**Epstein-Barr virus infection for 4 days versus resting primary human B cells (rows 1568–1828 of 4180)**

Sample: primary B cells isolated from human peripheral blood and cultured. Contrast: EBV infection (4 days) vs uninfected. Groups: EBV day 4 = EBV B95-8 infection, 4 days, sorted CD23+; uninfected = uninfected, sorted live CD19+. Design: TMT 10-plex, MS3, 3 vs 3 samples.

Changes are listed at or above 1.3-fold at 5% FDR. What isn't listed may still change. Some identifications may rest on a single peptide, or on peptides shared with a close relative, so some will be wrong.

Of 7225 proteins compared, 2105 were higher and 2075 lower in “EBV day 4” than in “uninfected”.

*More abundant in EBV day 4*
Symbol	Accession	Name	Fold change	Replicates agreeing
SAAL1	Q96ER3	Protein SAAL1	2.2-fold	3/3
TMEM165	Q9HC07	Putative divalent cation/proton antiporter TMEM165	2.2-fold	3/3
TTLL12	Q14166	Tubulin--tyrosine ligase-like protein 12	2.2-fold	3/3
HEATR3	Q7Z4Q2	HEAT repeat-containing protein 3	2.2-fold	3/3
GABARAPL2	P60520	Gamma-aminobutyric acid receptor-associated protein-like 2	2.2-fold	3/3
RNF138	Q8WVD3	E3 ubiquitin-protein ligase RNF138	2.2-fold	2/2
ITPK1	Q13572	Inositol-tetrakisphosphate 1-kinase	2.2-fold	2/2
MRPS18C	Q9Y3D5	Small ribosomal subunit protein bS18m	2.2-fold	2/2
PANK3	Q9H999	Pantothenate kinase 3	2.2-fold	3/3
NUDT8	Q8WV74	Mitochondrial coenzyme A diphosphatase NUDT8	2.2-fold	3/3
POGLUT2	Q6UW63	Protein O-glucosyltransferase 2	2.2-fold	3/3
EHD4	Q9H223	EH domain-containing protein 4	2.2-fold	3/3
ATP1B3	P54709	Sodium/potassium-transporting ATPase subunit beta-3	2.2-fold	3/3
DBN1	Q16643	Drebrin	2.2-fold	3/3
TRAF4	Q9BUZ4	TNF receptor-associated factor 4	2.2-fold	3/3
CDK8	P49336	Cyclin-dependent kinase 8	2.2-fold	2/2
SEC24D	O94855	Protein transport protein Sec24D	2.2-fold	3/3
TAF12	Q16514	Transcription initiation factor TFIID subunit 12	2.2-fold	3/3
MALT1	Q9UDY8	Mucosa-associated lymphoid tissue lymphoma translocation protein 1	2.2-fold	3/3
SPTLC1	O15269	Serine palmitoyltransferase 1	2.2-fold	3/3
PSPH	P78330	Phosphoserine phosphatase	2.2-fold	3/3
PPIF	P30405	Peptidyl-prolyl cis-trans isomerase F, mitochondrial	2.2-fold	3/3
HDLBP	Q00341	Vigilin	2.2-fold	3/3
MKLN1	Q9UL63	Muskelin	2.1-fold	3/3
KATNBL1	Q9H079	KATNB1-like protein 1	2.1-fold	2/2
REXO4	Q9GZR2	RNA exonuclease 4	2.1-fold	3/3
BLM	P54132	RecQ-like DNA helicase BLM	2.1-fold	3/3
STRAP	Q9Y3F4	Serine-threonine kinase receptor-associated protein	2.1-fold	3/3
SSNA1	O43805	Microtubule nucleation factor SSNA1	2.1-fold	3/3
INF2	Q27J81	Inverted formin-2	2.1-fold	3/3
NMRAL1	Q9HBL8	NmrA-like family domain-containing protein 1	2.1-fold	3/3
RSL24D1	Q9UHA3	Probable ribosome biogenesis protein RLP24	2.1-fold	3/3
RAB5IF	Q9BUV8	GEL complex subunit OPTI	2.1-fold	3/3
RFC2	P35250	Replication factor C subunit 2	2.1-fold	3/3
DDX52	Q9Y2R4	Probable ATP-dependent RNA helicase DDX52	2.1-fold	3/3
KCTD12	Q96CX2	BTB/POZ domain-containing protein KCTD12	2.1-fold	2/2
EI24	O14681	Etoposide-induced protein 2.4 homolog	2.1-fold	3/3
LRPPRC	P42704	Leucine-rich PPR motif-containing protein, mitochondrial	2.1-fold	3/3
ATP1A1	P05023	Sodium/potassium-transporting ATPase subunit alpha-1	2.1-fold	3/3
THADA	Q6YHU6	tRNA (32-2'-O)-methyltransferase regulator THADA	2.1-fold	3/3
UQCC5	Q8WVI0	Ubiquinol-cytochrome c reductase complex assembly factor 5	2.1-fold	2/2
TTF1	Q15361	Transcription termination factor 1	2.1-fold	3/3
TRMT10C	Q7L0Y3	tRNA methyltransferase 10 homolog C	2.1-fold	3/3
TXLNG	Q9NUQ3	Gamma-taxilin	2.1-fold	3/3
NT5DC3	Q86UY8	5'-nucleotidase domain-containing protein 3	2.1-fold	3/3
TMEM237	Q96Q45	Transmembrane protein 237	2.1-fold	2/2
MCAT	Q8IVS2	Malonyl-CoA-acyl carrier protein transacylase, mitochondrial	2.1-fold	3/3
FSAF1	Q8NDD1	40S small subunit processome assembly factor 1	2.1-fold	3/3
SLC25A10	Q9UBX3	Mitochondrial dicarboxylate carrier	2.1-fold	3/3
KLHDC4	Q8TBB5	Kelch domain-containing protein 4	2.1-fold	3/3
NME4	O00746	Nucleoside diphosphate kinase, mitochondrial	2.1-fold	3/3
RARS1	P54136	Arginine--tRNA ligase, cytoplasmic	2.1-fold	3/3
PDSS2	Q86YH6	All trans-polyprenyl-diphosphate synthase PDSS2	2.1-fold	3/3
H1-1	Q02539	Histone H1.1	2.1-fold	3/3
DCAF16	Q9NXF7	DDB1- and CUL4-associated factor 16	2.1-fold	3/3
TPT1	P13693	Translationally-controlled tumor protein	2.1-fold	3/3
LGALS9	O00182	Galectin-9	2.1-fold	3/3
TNFAIP2	Q03169	Tumor necrosis factor alpha-induced protein 2	2.1-fold	2/2
HERC1	Q15751	Probable E3 ubiquitin-protein ligase HERC1	2.1-fold	3/3
RPP25L	Q8N5L8	Ribonuclease P protein subunit p25-like protein	2.1-fold	3/3
ATR	Q13535	Serine/threonine-protein kinase ATR	2.1-fold	3/3
PPP2R3B	Q9Y5P8	Serine/threonine-protein phosphatase 2A regulatory subunit B'' subunit beta	2.1-fold	3/3
CDC27	P30260	Cell division cycle protein 27 homolog	2.1-fold	3/3
SLIRP	Q9GZT3	SRA stem-loop-interacting RNA-binding protein, mitochondrial	2.1-fold	3/3
ZRANB3	Q5FWF4	DNA annealing helicase and endonuclease ZRANB3	2.1-fold	3/3
SLC16A3	O15427	Monocarboxylate transporter 4	2.1-fold	3/3
WDR3	Q9UNX4	WD repeat-containing protein 3	2.1-fold	3/3
DOCK7	Q96N67	Dedicator of cytokinesis protein 7	2.1-fold	3/3
SMARCAD1	Q9H4L7	SWI/SNF-related matrix-associated actin-dependent regulator of chromatin subfamily A containing DEAD/H box 1	2.1-fold	3/3
OAS1	P00973	2'-5'-oligoadenylate synthase 1	2.1-fold	3/3
TBRG4	Q969Z0	FAST kinase domain-containing protein 4	2.1-fold	3/3
POMK	Q9H5K3	Protein O-mannose kinase	2.1-fold	3/3
NOB1	Q9ULX3	RNA-binding protein NOB1	2.1-fold	3/3
RAB20	Q9NX57	Ras-related protein Rab-20	2.1-fold	2/2
TNRC6A	Q8NDV7	Trinucleotide repeat-containing gene 6A protein	2.1-fold	3/3
CDKAL1	Q5VV42	Threonylcarbamoyladenosine tRNA methylthiotransferase	2.1-fold	3/3
CAD	P27708	Multifunctional protein CAD	2.1-fold	3/3
NOP2	P46087	28S rRNA (cytosine(4447)-C(5))-methyltransferase	2.1-fold	3/3
MCMBP	Q9BTE3	Mini-chromosome maintenance complex-binding protein	2.1-fold	3/3
CAMKMT	Q7Z624	Calmodulin-lysine N-methyltransferase	2.1-fold	2/2
RAB13	P51153	Ras-related protein Rab-13	2.1-fold	3/3
GBP1	P32455	Guanylate-binding protein 1	2.1-fold	3/3
DTWD1	Q8N5C7	tRNA-uridine aminocarboxypropyltransferase 1	2.1-fold	2/2
CDIP1	Q9H305	Cell death-inducing p53-target protein 1	2.1-fold	2/2
BCORL1	Q5H9F3	BCL-6 corepressor-like protein 1	2.1-fold	2/2
MDN1	Q9NU22	Midasin	2.1-fold	3/3
FDPS	P14324	Farnesyl pyrophosphate synthase	2.1-fold	3/3
LDHB	P07195	L-lactate dehydrogenase B chain	2.1-fold	3/3
ZPR1	O75312	Zinc finger protein ZPR1	2.1-fold	3/3
MRPS17	Q9Y2R5	Small ribosomal subunit protein uS17m	2.1-fold	3/3
DDX56	Q9NY93	Probable ATP-dependent RNA helicase DDX56	2.1-fold	3/3
SUGT1	Q9Y2Z0	Protein SGT1 homolog	2.1-fold	3/3
ATP2C1	P98194	Calcium-transporting ATPase type 2C member 1	2.1-fold	3/3
CTNNB1	P35222	Catenin beta-1	2.1-fold	2/2
CIAO2B	Q9Y3D0	Cytosolic iron-sulfur assembly component 2B	2.1-fold	2/2
LZTR1	Q8N653	Leucine-zipper-like transcriptional regulator 1	2.1-fold	3/3
SMIM12	Q96EX1	Small integral membrane protein 12	2.1-fold	3/3
FBXO6	Q9NRD1	F-box only protein 6	2.1-fold	3/3
TUBB6	Q9BUF5	Tubulin beta-6 chain	2.1-fold	3/3
IMPDH1	P20839	Inosine-5'-monophosphate dehydrogenase 1	2.1-fold	3/3
PISD	Q9UG56	Phosphatidylserine decarboxylase proenzyme, mitochondrial	2.1-fold	2/2
SLC25A13	Q9UJS0	Electrogenic aspartate/glutamate antiporter SLC25A13, mitochondrial	2.1-fold	3/3
SORBS3	O60504	Vinexin	2.1-fold	3/3
TP53I3	Q53FA7	Quinone oxidoreductase PIG3	2.1-fold	3/3
EMC3	Q9P0I2	ER membrane protein complex subunit 3	2.1-fold	3/3
TRIT1	Q9H3H1	tRNA dimethylallyltransferase	2.1-fold	3/3
UNG	P13051	Uracil-DNA glycosylase	2.1-fold	2/2
CARD6	Q9BX69	Caspase recruitment domain-containing protein 6	2.1-fold	3/3
COX17	Q14061	Cytochrome c oxidase copper chaperone	2.1-fold	3/3
PTRH2	Q9Y3E5	Peptidyl-tRNA hydrolase 2, mitochondrial	2.1-fold	3/3
BST2	Q10589	Bone marrow stromal antigen 2	2.1-fold	3/3
NSA2	O95478	Ribosome biogenesis protein NSA2 homolog	2.1-fold	3/3
ZAP70	P43403	Tyrosine-protein kinase ZAP-70	2.1-fold	3/3
MAP1B	P46821	Microtubule-associated protein 1B	2.1-fold	3/3
TXNDC11	Q6PKC3	Thioredoxin domain-containing protein 11	2.1-fold	3/3
NKRF	O15226	NF-kappa-B-repressing factor	2.1-fold	3/3
BZW2	Q9Y6E2	eIF5-mimic protein 1	2.1-fold	3/3
ATAD3B	Q5T9A4	ATPase family AAA domain-containing protein 3B	2-fold	3/3
SRM	P19623	Spermidine synthase	2-fold	3/3
LSS	P48449	Lanosterol synthase	2-fold	3/3
GIMAP2	Q9UG22	GTPase IMAP family member 2	2-fold	3/3
G3BP2	Q9UN86	Ras GTPase-activating protein-binding protein 2	2-fold	3/3
FSCN1	Q16658	Fascin	2-fold	3/3
MAD2L2	Q9UI95	Mitotic spindle assembly checkpoint protein MAD2B	2-fold	3/3
PARP9	Q8IXQ6	Protein mono-ADP-ribosyltransferase PARP9	2-fold	3/3
AP1S1	P61966	AP-1 complex subunit sigma-1A	2-fold	3/3
ROMO1	P60602	Reactive oxygen species modulator 1	2-fold	3/3
ATOX1	O00244	Copper transport protein ATOX1	2-fold	3/3
MBD3	O95983	Methyl-CpG-binding domain protein 3	2-fold	3/3
CMIP	Q8IY22	C-Maf-inducing protein	2-fold	3/3

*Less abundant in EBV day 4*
Gene name	Accession	Description	Fold change	Replicates agreeing
BLOC1S1	P78537	Biogenesis of lysosome-related organelles complex 1 subunit 1	2-fold	3/3
BCL9L	Q86UU0	B-cell CLL/lymphoma 9-like protein	2-fold	3/3
PCCB	P05166	Propionyl-CoA carboxylase beta chain, mitochondrial	2-fold	3/3
EZR	P15311	Ezrin	2-fold	3/3
UGP2	Q16851	UTP--glucose-1-phosphate uridylyltransferase	2-fold	3/3
TRAPPC4	Q9Y296	Trafficking protein particle complex subunit 4	2-fold	3/3
RGS1	Q08116	Regulator of G-protein signaling 1	2-fold	2/2
DDHD2	O94830	Triacylglycerol hydrolase DDHD2	2-fold	3/3
PRKAR2A	P13861	cAMP-dependent protein kinase type II-alpha regulatory subunit	2-fold	3/3
SERPINB6	P35237	Serpin B6	2-fold	3/3
PRPSAP2	O60256	Phosphoribosyl pyrophosphate synthase-associated protein 2	2-fold	3/3
FCSK	Q8N0W3	L-fucose kinase	2-fold	3/3
SCAF4	O95104	SR-related and CTD-associated factor 4	2-fold	3/3
NHERF1	O14745	Na(+)/H(+) exchange regulatory cofactor NHE-RF1	2-fold	3/3
RPS6KA3	P51812	Ribosomal protein S6 kinase alpha-3	2-fold	3/3
ATF1	P18846	Cyclic AMP-dependent transcription factor ATF-1	2-fold	3/3
MICAL1	Q8TDZ2	[F-actin]-monooxygenase MICAL1	2-fold	3/3
FGD2	Q7Z6J4	FYVE, RhoGEF and PH domain-containing protein 2	2-fold	3/3
HNRNPUL2	Q1KMD3	Heterogeneous nuclear ribonucleoprotein U-like protein 2	2-fold	3/3
NIF3L1	Q9GZT8	NIF3-like protein 1	2-fold	3/3
NCOR1	O75376	Nuclear receptor corepressor 1	2-fold	3/3
ABHD17A	Q96GS6	Alpha/beta hydrolase domain-containing protein 17A	2-fold	3/3
MSN	P26038	Moesin	2-fold	3/3
PIK3CD	O00329	Phosphatidylinositol 4,5-bisphosphate 3-kinase catalytic subunit delta isoform	2-fold	3/3
TTC39B	Q5VTQ0	Tetratricopeptide repeat protein 39B	2-fold	2/2
ZBTB17	Q13105	Zinc finger and BTB domain-containing protein 17	1.9-fold	3/3
CFAP418	Q96NL8	Cilia- and flagella-associated protein 418	1.9-fold	3/3
ARPC4	P59998	Actin-related protein 2/3 complex subunit 4	1.9-fold	3/3
TLE4	Q04727	Transducin-like enhancer protein 4	1.9-fold	3/3
PLEKHM1	Q9Y4G2	Pleckstrin homology domain-containing family M member 1	1.9-fold	2/2
ECI2	O75521	Enoyl-CoA delta isomerase 2	1.9-fold	3/3
HIVEP2	P31629	Transcription factor HIVEP2	1.9-fold	3/3
ELOF1	P60002	Transcription elongation factor 1 homolog	1.9-fold	2/2
FBXW2	Q9UKT8	F-box/WD repeat-containing protein 2	1.9-fold	2/2
ZFP64	Q9NTW7	Zinc finger protein 64	1.9-fold	3/3
KYNU	Q16719	Kynureninase	1.9-fold	3/3
ERP29	P30040	Endoplasmic reticulum resident protein 29	1.9-fold	3/3
ABHD17B	Q5VST6	Alpha/beta hydrolase domain-containing protein 17B	1.9-fold	2/2
ZNF316	A6NFI3	Zinc finger protein 316	1.9-fold	3/3
CYC1	P08574	Cytochrome c1, heme protein, mitochondrial	1.9-fold	3/3
SNX22	Q96L94	Sorting nexin-22	1.9-fold	2/2
AGL	P35573	Glycogen debranching enzyme	1.9-fold	3/3
SNX2	O60749	Sorting nexin-2	1.9-fold	3/3
BLK	P51451	Tyrosine-protein kinase Blk	1.9-fold	3/3
ING4	Q9UNL4	Inhibitor of growth protein 4	1.9-fold	3/3
AKAP13	Q12802	A-kinase anchor protein 13	1.9-fold	3/3
ADD1	P35611	Alpha-adducin	1.9-fold	3/3
CDKN2AIP	Q9NXV6	CDKN2A-interacting protein	1.9-fold	3/3
SBF1	O95248	Myotubularin-related protein 5	1.9-fold	3/3
CAPZA2	P47755	F-actin-capping protein subunit alpha-2	1.9-fold	3/3
BRAF	P15056	Serine/threonine-protein kinase B-raf	1.9-fold	3/3
HDAC5	Q9UQL6	Histone deacetylase 5	1.9-fold	3/3
NECAP2	Q9NVZ3	Adaptin ear-binding coat-associated protein 2	1.9-fold	3/3
RBKS	Q9H477	Ribokinase	1.9-fold	3/3
ZSCAN18	Q8TBC5	Zinc finger and SCAN domain-containing protein 18	1.9-fold	3/3
PHF20	Q9BVI0	PHD finger protein 20	1.9-fold	3/3
NAXE	Q8NCW5	NAD(P)H-hydrate epimerase	1.9-fold	3/3
ABLIM1	O14639	Actin-binding LIM protein 1	1.9-fold	3/3
KAT7	O95251	Histone acetyltransferase KAT7	1.9-fold	3/3
TAF4	O00268	Transcription initiation factor TFIID subunit 4	1.9-fold	3/3
MPLKIP	Q8TAP9	M-phase-specific PLK1-interacting protein	1.9-fold	2/2
SOS1	Q07889	Son of sevenless homolog 1	1.9-fold	3/3
ARL6IP5	O75915	PRA1 family protein 3	1.9-fold	3/3
TLE5	Q08117	TLE family member 5	1.9-fold	2/2
ATP8A1	Q9Y2Q0	Phospholipid-transporting ATPase IA	1.9-fold	3/3
RAB39B	Q96DA2	Ras-related protein Rab-39B	1.9-fold	3/3
ACOT1	Q86TX2	Acyl-coenzyme A thioesterase 1	1.9-fold	3/3
MIDEAS	Q6PJG2	Mitotic deacetylase-associated SANT domain protein	1.9-fold	3/3
PITPNA	Q00169	Phosphatidylinositol transfer protein alpha isoform	1.9-fold	3/3
TP53RK	Q96S44	EKC/KEOPS complex subunit TP53RK	1.9-fold	3/3
PRKCSH	K7ELL7	Glucosidase 2 subunit beta	1.9-fold	3/3
SCAMP2	O15127	Secretory carrier-associated membrane protein 2	1.9-fold	3/3
CAMK1D	Q8IU85	Calcium/calmodulin-dependent protein kinase type 1D	1.9-fold	3/3
TSC22D2	O75157	TSC22 domain family protein 2	1.9-fold	2/2
PGRMC2	O15173	Membrane-associated progesterone receptor component 2	1.9-fold	2/2
NPEPL1	Q8NDH3	Probable aminopeptidase NPEPL1	1.9-fold	3/3
VPS18	Q9P253	Vacuolar protein sorting-associated protein 18 homolog	1.9-fold	3/3
SPTAN1	Q13813	Spectrin alpha chain, non-erythrocytic 1	1.9-fold	3/3
SIT1	Q9Y3P8	Signaling threshold-regulating transmembrane adapter 1	1.9-fold	2/2
NEK7	Q8TDX7	Serine/threonine-protein kinase Nek7	1.9-fold	3/3
ENOX2	Q16206	Ecto-NOX disulfide-thiol exchanger 2	1.9-fold	2/2
IMPA1	P29218	Inositol monophosphatase 1	1.9-fold	3/3
NSFL1C	Q9UNZ2	NSFL1 cofactor p47	1.9-fold	3/3
TESK2	Q96S53	Dual specificity testis-specific protein kinase 2	1.9-fold	3/3
CEP162	Q5TB80	Centrosomal protein of 162 kDa	1.9-fold	2/2
PPP1R12A	O14974	Protein phosphatase 1 regulatory subunit 12A	1.9-fold	3/3
FCRL3	Q96P31	Fc receptor-like protein 3	1.9-fold	2/2
RBMXL1	Q96E39	RNA binding motif protein, X-linked-like-1	1.9-fold	3/3
PPP1R18	Q6NYC8	Phostensin	1.9-fold	3/3
SEC11A	P67812	Signal peptidase complex catalytic subunit SEC11A	1.9-fold	3/3
NHEJ1	Q9H9Q4	Non-homologous end-joining factor 1	1.9-fold	2/2
MIF	P14174	Macrophage migration inhibitory factor	1.9-fold	3/3
C11orf68	Q9H3H3	UPF0696 protein C11orf68	1.9-fold	3/3
ZNF574	Q6ZN55	Zinc finger protein 574	1.9-fold	3/3
FAM32A	Q9Y421	Protein FAM32A	1.9-fold	3/3
NIT1	Q86X76	Deaminated glutathione amidase	1.9-fold	3/3
GUSB	P08236	Beta-glucuronidase	1.9-fold	3/3
APPL2	Q8NEU8	DCC-interacting protein 13-beta	1.9-fold	2/2
SPRYD4	Q8WW59	SPRY domain-containing protein 4	1.9-fold	3/3
SUCLG1	P53597	Succinate--CoA ligase [ADP/GDP-forming] subunit alpha, mitochondrial	1.9-fold	3/3
SPTBN1	Q01082	Spectrin beta chain, non-erythrocytic 1	1.9-fold	3/3
GIT2	Q14161	ARF GTPase-activating protein GIT2	1.9-fold	3/3
ACAP1	Q15027	Arf-GAP with coiled-coil, ANK repeat and PH domain-containing protein 1	1.9-fold	3/3
ADCY7	P51828	Adenylate cyclase type 7	1.9-fold	3/3
AKAP8L	Q9ULX6	A-kinase anchor protein 8-like	1.9-fold	3/3
GLTP	Q9NZD2	Glycolipid transfer protein	1.9-fold	3/3
PFKL	P17858	ATP-dependent 6-phosphofructokinase, liver type	1.9-fold	3/3
SIRT3	Q9NTG7	NAD-dependent protein deacetylase sirtuin-3, mitochondrial	1.9-fold	2/2
SOD2	P04179	Superoxide dismutase [Mn], mitochondrial	1.9-fold	3/3
HMGB2	P26583	High mobility group protein B2	1.9-fold	3/3
TWF2	Q6IBS0	Twinfilin-2	1.9-fold	3/3
PFKFB2	O60825	6-phosphofructo-2-kinase/fructose-2,6-bisphosphatase 2	1.9-fold	3/3
PIKFYVE	Q9Y2I7	1-phosphatidylinositol 3-phosphate 5-kinase	1.9-fold	3/3
SNTB1	Q13884	Beta-1-syntrophin	1.9-fold	3/3
COX4I1	P13073	Cytochrome c oxidase subunit 4 isoform 1, mitochondrial	1.9-fold	3/3
ZNF24	P17028	Zinc finger protein 24	1.9-fold	3/3
PHAF1	Q9BSU1	Phagosome assembly factor 1	1.9-fold	2/2
RAB30	Q15771	Ras-related protein Rab-30	1.9-fold	3/3
GLIPR2	Q9H4G4	Golgi-associated plant pathogenesis-related protein 1	1.9-fold	3/3
TNIP2	Q8NFZ5	TNFAIP3-interacting protein 2	1.9-fold	3/3
LZIC	Q8WZA0	Protein LZIC	1.9-fold	3/3
ACADS	P16219	Short-chain specific acyl-CoA dehydrogenase, mitochondrial	1.9-fold	3/3
UQCRC2	P22695	Cytochrome b-c1 complex subunit 2, mitochondrial	1.9-fold	3/3
C5orf24	Q7Z6I8	UPF0461 protein C5orf24	1.9-fold	3/3
WDFY1	Q8IWB7	WD repeat and FYVE domain-containing protein 1	1.9-fold	3/3
STK11IP	Q8N1F8	Serine/threonine-protein kinase 11-interacting protein	1.9-fold	3/3
GNB4	Q9HAV0	Guanine nucleotide-binding protein subunit beta-4	1.9-fold	3/3
CAPZB	P47756	F-actin-capping protein subunit beta	1.9-fold	3/3
IARS2	Q9NSE4	Isoleucine--tRNA ligase, mitochondrial	1.9-fold	3/3
ZNF691	Q5VV52	Zinc finger protein 691	1.9-fold	3/3
LGALS1	P09382	Galectin-1	1.9-fold	3/3